Title: DnaJ homolog subfamily C member 22 (Dnajc22), Mus musculus

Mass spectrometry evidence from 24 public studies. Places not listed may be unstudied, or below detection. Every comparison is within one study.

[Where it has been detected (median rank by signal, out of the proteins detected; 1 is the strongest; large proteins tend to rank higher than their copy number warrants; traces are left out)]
  liver | no. 3400 of 6100 (18 studies, middle half 2600 to 4000)
  hepatocytes | no. 3800 of 7100 (2 studies, 2700 to 4900)

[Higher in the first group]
  wild-type C. rodentium-attached cells (6 dpi) vs uninfected [EpCAM+ colonic epithelial cells sorted from distal colon of C57BL/6 mice]: 1.9× (n=3)
  CRM12 C. rodentium-attached cells (6 dpi) vs uninfected [EpCAM+ colonic epithelial cells sorted from distal colon of C57BL/6 mice]: 1.8× (n=3)

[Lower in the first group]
  IMT vs vehicle, both on a chow diet [ultrapure mitochondria isolated from liver of adult male C57BL/6N mice on a chow diet]: 1.9× (n=3)
  hepatocyte Tsc1 knockout with RagA GTP vs wild type [livers of adult female mice after 24 h fasting]: 1.4× (n=4)
  Ndufs4 knockout vs non-targeting control [allograft tumors of mouse melanoma cells grown in C57BL/6 mice]: 1.5× (n=4)

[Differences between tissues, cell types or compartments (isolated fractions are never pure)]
  kidney vs liver, ZT4 [Mus musculus nuclear extract]: 3.8× lower (n=3)
  kidney vs liver, ZT7 [Mus musculus nuclear extract]: 4.5× lower (n=3)
  kidney vs liver, ZT10 [Mus musculus nuclear extract]: 2.8× lower (n=3)
  lung vs liver, ZT7 [Mus musculus nuclear extract]: quantified only in Liver ZT7 (n=3)
  lung vs liver, ZT10 [Mus musculus nuclear extract]: quantified only in Liver ZT10 (n=3)